# Carboxylic ester hydrolase (LOC100051065) in Equus caballus

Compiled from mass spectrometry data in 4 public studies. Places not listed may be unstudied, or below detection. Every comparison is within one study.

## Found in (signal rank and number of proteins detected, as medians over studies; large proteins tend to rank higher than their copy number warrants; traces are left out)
common digital extensor tendon — rank 400 of 3800 (1 study)
left atrium — rank 370 of 2800 (2 studies, 280 to 450)
right atrium — rank 380 of 3000 (1 study)
superficial digital flexor tendon — rank 540 of 4600 (1 study)
deep digital flexor tendon — rank 590 of 3900 (1 study)
seminal plasma — rank 260 of 550 (1 study)
left ventricle — rank 730 of 2700 (1 study)

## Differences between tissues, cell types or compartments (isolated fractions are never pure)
Equus caballus | deep digital flexor tendon vs common digital extensor tendon | 1.6x lower (n=19)